== Bacillus subtilis fliT, Flagellar protein FliT ==

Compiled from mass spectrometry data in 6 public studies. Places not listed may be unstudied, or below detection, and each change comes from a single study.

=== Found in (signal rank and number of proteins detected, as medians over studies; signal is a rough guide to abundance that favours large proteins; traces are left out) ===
cultured cells | rank 840 of 1600 (4 studies, 710 to 970)

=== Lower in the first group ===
Bacillus subtilis PY79 cells with clean deletion of rsbRA-rsbS and all other stressosome components; 3% ethanol (60 min) vs untreated, in stressosome deletion strain: 1.6-fold (n=3)
pellicle biofilm of Bacillus subtilis NCIB 3610; 20 h vs 8 h of biofilm growth: 7.6-fold (n=3)